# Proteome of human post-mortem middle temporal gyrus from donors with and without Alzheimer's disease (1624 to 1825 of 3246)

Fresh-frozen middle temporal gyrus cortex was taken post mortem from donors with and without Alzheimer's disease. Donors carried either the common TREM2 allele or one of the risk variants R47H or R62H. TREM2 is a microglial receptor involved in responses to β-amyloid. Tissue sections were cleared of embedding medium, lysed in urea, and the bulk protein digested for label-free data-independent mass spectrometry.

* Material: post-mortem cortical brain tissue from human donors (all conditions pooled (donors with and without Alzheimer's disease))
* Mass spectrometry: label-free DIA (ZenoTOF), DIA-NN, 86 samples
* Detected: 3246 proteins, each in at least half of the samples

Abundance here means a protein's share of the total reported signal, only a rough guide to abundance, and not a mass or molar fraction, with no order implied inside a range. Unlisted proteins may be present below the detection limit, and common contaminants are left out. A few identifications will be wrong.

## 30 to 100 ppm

| gene | accession |
| --- | --- |
| ACSS1 | Q9NUB1 |
| ACSS3 | Q9H6R3 |
| AGL | P35573 |
| AHNAK2 | Q8IVF2 |
| AIP | O00170 |
| API5 | Q9BZZ5 |
| APOL2 | Q9BQE5 |
| ARF4 | P18085 |
| ARF5 | P84085 |
| ARHGAP44 | Q17R89 |
| ARPP19 | P56211 |
| BCKDHA | P12694 |
| BRSK1 | Q8TDC3 |
| CARM1 | Q86X55 |
| CARNS1 | A5YM72 |
| CASK | O14936 |
| CBR4 | Q8N4T8 |
| CC2D1A | Q6P1N0 |
| CCDC92 | Q53HC0 |
| CD200 | P41217 |
| CDC42BPB | Q9Y5S2 |
| CELF2 | O95319 |
| CHMP1A | Q9HD42 |
| CNN3 | Q15417 |
| CNPY2 | Q9Y2B0 |
| COA3 | Q9Y2R0 |
| COG5 | Q9UP83 |
| COPA | P53621 |
| COPB2 | P35606 |
| COPS5 | Q92905 |
| COQ5 | Q5HYK3 |
| CUL5 | Q93034 |
| CYB5R2 | Q6BCY4 |
| CZIB | Q9NWV4 |
| DGKZ | Q13574 |
| DHX15 | O43143 |
| DLG3 | Q92796 |
| DMAC2L | Q99766 |
| DNPH1 | O43598 |
| DPM1 | O60762 |
| DPP10 | Q8N608 |
| ECHDC1 | Q9NTX5 |
| EFTUD2 | Q15029 |
| EIF2AK2 | P19525 |
| EIF3I | Q13347 |
| EIF4A1 | P60842 |
| EIF4B | P23588 |
| EIF6 | P56537 |
| ERBIN | Q96RT1 |
| ERLIN2 | O94905 |
| ETFDH | Q16134 |
| F8A1 | P23610 |
| FAF2 | Q96CS3 |
| FECH | P22830 |
| FERMT2 | Q96AC1 |
| FGF12 | P61328 |
| GABARAPL1 | Q9H0R8 |
| GABBR1 | Q9UBS5 |
| GCDH | Q92947 |
| GDAP1L1 | Q96MZ0 |
| GLRX | P35754 |
| GNG5 | P63218 |
| GPD1 | P21695 |
| GPHN | Q9NQX3 |
| GPR158 | Q5T848 |
| GRB2 | P62993 |
| GRIA2 | P42262 |
| GRK2 | P25098 |
| GSK3B | P49841 |
| GSTM1 | P09488 |
| GUCY1A2 | P33402 |
| HAPLN4 | Q86UW8 |
| HARS2 | P49590 |
| HNRNPUL2 | Q1KMD3 |
| HSBP1 | O75506 |
| HSD17B12 | Q53GQ0 |
| HSPB8 | Q9UJY1 |
| HTRA1 | Q92743 |
| IARS1 | P41252 |
| ICA1 | Q05084 |
| IGSF21 | Q96ID5 |
| IMPA1 | P29218 |
| IMPDH2 | P12268 |
| IRGQ | Q8WZA9 |
| KIAA1217 | Q5T5P2 |
| KYAT3 | Q6YP21 |
| LAMB2 | P55268 |
| LAP3 | P28838 |
| LETM1 | O95202 |
| LIN7B | Q9HAP6 |
| LRPAP1 | P30533 |
| LYNX1 | P0DP58 |
| MACROD1 | Q9BQ69 |
| MACROH2A2 | Q9P0M6 |
| MCCC2 | Q9HCC0 |
| MGLL | Q99685 |
| MRPL11 | Q9Y3B7 |
| MRPL23 | Q16540 |
| MRPS23 | Q9Y3D9 |
| MT-ATP8 | P03928 |
| MTMR1 | Q13613 |
| MYL6B | P14649 |
| NADK2 | Q4G0N4 |
| NAXD | Q8IW45 |
| NDUFA11 | Q86Y39 |
| NENF | Q9UMX5 |
| NHERF2 | Q15599 |
| NID1 | P14543 |
| NIT1 | Q86X76 |
| NME3 | Q13232 |
| NRBP1 | Q9UHY1 |
| NTPCR | Q9BSD7 |
| NUCB1 | Q02818 |
| NUDT11 | Q96G61 |
| OCIAD1 | Q9NX40 |
| OCRL | Q01968 |
| OSBP | P22059 |
| OSBPL9 | Q96SU4 |
| PABPC4 | Q13310 |
| PABPN1 | Q86U42 |
| PAM16 | Q9Y3D7 |
| PANK4 | Q9NVE7 |
| PBXIP1 | Q96AQ6 |
| PDCD10 | Q9BUL8 |
| PFDN2 | Q9UHV9 |
| PFDN5 | Q99471 |
| PICALM | Q13492 |
| PLAA | Q9Y263 |
| PLCD1 | P51178 |
| PLCL1 | Q15111 |
| PNP | P00491 |
| POTEI | P0CG38 |
| PPCS | Q9HAB8 |
| PPFIA4 | O75335 |
| PPIL3 | Q9H2H8 |
| PPM1F | P49593 |
| PPM1H | Q9ULR3 |
| PSMB3 | P49720 |
| PSMB5 | P28074 |
| PSME1 | Q06323 |
| PTPRA | P18433 |
| PURB | Q96QR8 |
| RAB4B | P61018 |
| RABGGTB | P53611 |
| RALY | Q9UKM9 |
| RAP1GAP2 | Q684P5 |
| RBX1 | P62877 |
| RCAN1 | P53805 |
| RGS7BP | Q6MZT1 |
| RTCA | O00442 |
| S100A16 | Q96FQ6 |
| SACM1L | Q9NTJ5 |
| SAFB | Q15424 |
| SCYL1 | Q96KG9 |
| SHTN1 | A0MZ66 |
| SLC7A14 | Q8TBB6 |
| SMS | P52788 |
| SNRNP200 | O75643 |
| SNRPGP15 | A8MWD9 |
| SORBS2 | O94875 |
| SPTBN4 | Q9H254 |
| SRM | P19623 |
| SRP54 | P61011 |
| SRP72 | O76094 |
| SRR | Q9GZT4 |
| SRSF10 | O75494 |
| STK32C | Q86UX6 |
| STRN3 | Q13033 |
| SUCLG2 | Q96I99 |
| SYT12 | Q8IV01 |
| TBCC | Q15814 |
| TFG | Q92734 |
| TIMM10 | P62072 |
| TIMM44 | O43615 |
| TIMM50 | Q3ZCQ8 |
| TK2 | O00142 |
| TMOD1 | P28289 |
| TMSB4X | P62328 |
| TNIK | Q9UKE5 |
| TRIM28 | Q13263 |
| TRIM3 | O75382 |
| TRIM9 | Q9C026 |
| TSFM | P43897 |
| TSN | Q15631 |
| TSNAX | Q99598 |
| TTC9C | Q8N5M4 |
| TXNDC12 | O95881 |
| TXNDC5 | Q8NBS9 |
| TXNRD2 | Q9NNW7 |
| UBA5 | Q9GZZ9 |
| UBE2K | P61086 |
| UBFD1 | O14562 |
| UFM1 | P61960 |
| UGGT1 | Q9NYU2 |
| UQCRH | P07919 |
| USP11 | P51784 |
| USP7 | Q93009 |
| VGF | O15240 |
| WASF3 | Q9UPY6 |
| XPNPEP1 | Q9NQW7 |
| XPO1 | O14980 |
| YKT6 | O15498 |